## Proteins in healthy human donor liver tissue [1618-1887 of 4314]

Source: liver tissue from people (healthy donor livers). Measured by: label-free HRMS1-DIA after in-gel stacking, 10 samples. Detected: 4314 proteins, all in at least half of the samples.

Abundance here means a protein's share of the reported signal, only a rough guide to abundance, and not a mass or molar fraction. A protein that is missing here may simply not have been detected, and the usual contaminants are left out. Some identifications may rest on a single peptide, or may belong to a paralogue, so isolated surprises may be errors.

- SEPTIN10 [54 ppm]
- NAXD [54 ppm]
- NUDT21 [54 ppm]
- PLEKHA6 [54 ppm]
- SH3BGRL3 [54 ppm]
- SLCO1B1 [54 ppm]
- SEC24B [54 ppm]
- UGT1A3 [54 ppm]
- NDUFA12 [54 ppm]
- CKB [54 ppm]
- FDXR [54 ppm]
- PDXP [54 ppm]
- EMC6 [54 ppm]
- SMC1A [54 ppm]
- SLC43A1 [54 ppm]
- RBMX [54 ppm]
- PRPSAP1 [54 ppm]
- ARL8B [53 ppm]
- PNKD [53 ppm]
- COA3 [53 ppm]
- STRAP [53 ppm]
- C1S [53 ppm]
- TSPAN9 [53 ppm]
- GPX4 [53 ppm]
- MRPL58 [53 ppm]
- PABPN1 [53 ppm]
- SUN2 [53 ppm]
- NDUFB7 [53 ppm]
- PDCD6 [53 ppm]
- ME1 [52 ppm]
- RAB32 [52 ppm]
- EVA1A [52 ppm]
- CYBB [52 ppm]
- DUSP23 [52 ppm]
- FAM193A [52 ppm]
- SYNJ2BP [52 ppm]
- RETSAT [52 ppm]
- FBLN1 [52 ppm]
- EIF5B [52 ppm]
- PTBP2 [52 ppm]
- PTGR2 [52 ppm]
- UQCRQ [52 ppm]
- TRAPPC3 [52 ppm]
- MME [52 ppm]
- LPCAT2 [52 ppm]
- GLUD2 [52 ppm]
- TARS2 [51 ppm]
- PRCP [51 ppm]
- SHFL [51 ppm]
- RAP2C [51 ppm]
- GSTM2 [51 ppm]
- PPP1CB [51 ppm]
- RBP7 [51 ppm]
- HDHD2 [51 ppm]
- SULT1E1 [51 ppm]
- AMPD2 [51 ppm]
- MTX1 [51 ppm]
- GPT2 [51 ppm]
- SRSF4 [51 ppm]
- GMFG [51 ppm]
- ENOPH1 [51 ppm]
- ACP2 [50 ppm]
- GNA11 [50 ppm]
- PRMT5 [50 ppm]
- CAPN5 [50 ppm]
- RER1 [50 ppm]
- PITPNA [50 ppm]
- PPP6C [50 ppm]
- FDX1 [50 ppm]
- DCTN1 [50 ppm]
- RMDN1 [50 ppm]
- MAN1A1 [50 ppm]
- UBXN4 [50 ppm]
- MAP2K2 [50 ppm]
- P4HA1 [50 ppm]
- RAB35 [50 ppm]
- SEC62 [50 ppm]
- TOMM20 [50 ppm]
- SPTBN2 [50 ppm]
- ENPP6 [50 ppm]
- ANKFY1 [49 ppm]
- MTAP [49 ppm]
- FUBP3 [49 ppm]
- C1QA [49 ppm]
- WDR26 [49 ppm]
- EI24 [49 ppm]
- ELOVL5 [49 ppm]
- TJP2 [49 ppm]
- ERLIN1 [49 ppm]
- HEXA [49 ppm]
- AZU1 [49 ppm]
- PCYT1A [49 ppm]
- STIM1 [49 ppm]
- NAP1L1 [49 ppm]
- GCAT [49 ppm]
- RPS29 [49 ppm]
- EFTUD2 [49 ppm]
- RALB [49 ppm]
- RRAS [49 ppm]
- UAP1 [49 ppm]
- SRM [49 ppm]
- CA5A [49 ppm]
- NOMO1 [48 ppm]
- ST6GAL1 [48 ppm]
- FAF2 [48 ppm]
- SMARCC1 [48 ppm]
- LIMS1 [48 ppm]
- CIAO1 [48 ppm]
- ARPC5L [48 ppm]
- CD2AP [48 ppm]
- CDIPT [48 ppm]
- EXOC3L4 [48 ppm]
- MRPS35 [48 ppm]
- ABCC3 [48 ppm]
- SFXN5 [48 ppm]
- IDH3B [47 ppm]
- SNX9 [47 ppm]
- NOP56 [47 ppm]
- DDX23 [47 ppm]
- CDK5RAP3 [47 ppm]
- NT5DC1 [47 ppm]
- SELENOO [47 ppm]
- SCARB2 [47 ppm]
- SKIC8 [47 ppm]
- LPP [47 ppm]
- PEA15 [47 ppm]
- NME3 [47 ppm]
- CD68 [47 ppm]
- EEF1E1 [47 ppm]
- EHD1 [47 ppm]
- YBX1 [47 ppm]
- RABGGTA [47 ppm]
- RUSF1 [47 ppm]
- MYG1 [47 ppm]
- MMS19 [47 ppm]
- ABCB4 [47 ppm]
- USP7 [47 ppm]
- H1-5 [47 ppm]
- TIMM50 [47 ppm]
- CPQ [47 ppm]
- RELA [47 ppm]
- PPP5C [46 ppm]
- HDHD5 [46 ppm]
- PIR [46 ppm]
- FKBP1A [46 ppm]
- UBA5 [46 ppm]
- ABI1 [46 ppm]
- TMEM222 [46 ppm]
- RBBP7 [46 ppm]
- NAXE [46 ppm]
- PURA [46 ppm]
- UPF1 [46 ppm]
- BLVRA [46 ppm]
- MRC1 [46 ppm]
- MFAP4 [46 ppm]
- ACACA [46 ppm]
- PPIF [46 ppm]
- COQ8A [46 ppm]
- FNTA [46 ppm]
- SNX6 [46 ppm]
- UFSP2 [46 ppm]
- VASP [46 ppm]
- GCKR [46 ppm]
- MVP [46 ppm]
- ACOT9 [46 ppm]
- ENOSF1 [46 ppm]
- HLA-DQB1 [46 ppm]
- SARS2 [45 ppm]
- RBM12 [45 ppm]
- DNAJA3 [45 ppm]
- F11R [45 ppm]
- PEX11B [45 ppm]
- POLG [45 ppm]
- PDXK [45 ppm]
- ITPA [45 ppm]
- COPS5 [45 ppm]
- MAP4 [45 ppm]
- ELAVL1 [45 ppm]
- ACAD8 [45 ppm]
- IDH3G [45 ppm]
- HMGB3 [45 ppm]
- IFT25 [44 ppm]
- ITGA1 [44 ppm]
- CYP2J2 [44 ppm]
- ABRACL [44 ppm]
- TNXB [44 ppm]
- XPO7 [44 ppm]
- XPO1 [44 ppm]
- AGPAT2 [44 ppm]
- C6orf120 [44 ppm]
- TMEM176B [44 ppm]
- SRSF10 [44 ppm]
- CUL4A [44 ppm]
- CARS2 [44 ppm]
- POLR1C [44 ppm]
- DMD [44 ppm]
- ABHD16A [44 ppm]
- SCFD1 [43 ppm]
- RALY [43 ppm]
- MCEE [43 ppm]
- RAB13 [43 ppm]
- TWF2 [43 ppm]
- BCL2L13 [43 ppm]
- DCPS [43 ppm]
- MAPRE1 [43 ppm]
- NAA16 [43 ppm]
- LAMP2 [43 ppm]
- RDH14 [43 ppm]
- PARVA [43 ppm]
- SELENOI [43 ppm]
- DARS2 [43 ppm]
- DHRS3 [43 ppm]
- CIAO2A [43 ppm]
- ACOT8 [43 ppm]
- VPS29 [43 ppm]
- MRPL9 [43 ppm]
- SAFB [43 ppm]
- MRPL16 [43 ppm]
- THOP1 [43 ppm]
- MYADM [43 ppm]
- DNAJC11 [43 ppm]
- SDS [42 ppm]
- RAP1GDS1 [42 ppm]
- EIF3J [42 ppm]
- PCMT1 [42 ppm]
- SNRPA [42 ppm]
- PPL [42 ppm]
- RAB27A [42 ppm]
- TRIM28 [42 ppm]
- UFC1 [42 ppm]
- ADSL [42 ppm]
- LBR [42 ppm]
- IFITM3 [42 ppm]
- USP15 [42 ppm]
- POTEJ [42 ppm]
- AGPAT3 [42 ppm]
- HBD [42 ppm]
- CD59 [42 ppm]
- LRRC40 [42 ppm]
- RPA1 [42 ppm]
- HMGB2 [42 ppm]
- TM9SF4 [41 ppm]
- COPS6 [41 ppm]
- TSN [41 ppm]
- TNS1 [41 ppm]
- SNX17 [41 ppm]
- CSNK2A2 [41 ppm]
- SIRT5 [41 ppm]
- MRPL28 [41 ppm]
- NDUFB8 [41 ppm]
- MINPP1 [41 ppm]
- DUSP3 [41 ppm]
- NAGS [41 ppm]
- NCLN [40 ppm]
- ABCC2 [40 ppm]
- NDUFA1 [40 ppm]
- DPM3 [40 ppm]
- TOMM40 [40 ppm]
- PSMB9 [40 ppm]
- ME2 [40 ppm]
- THNSL1 [40 ppm]
- SEPHS1 [40 ppm]
- PLD3 [40 ppm]
- VPS28 [40 ppm]
- ANK2 [40 ppm]
- PACSIN3 [40 ppm]
- PDXDC1 [40 ppm]
- TIPRL [40 ppm]
- STXBP3 [40 ppm]
- LMNB2 [40 ppm]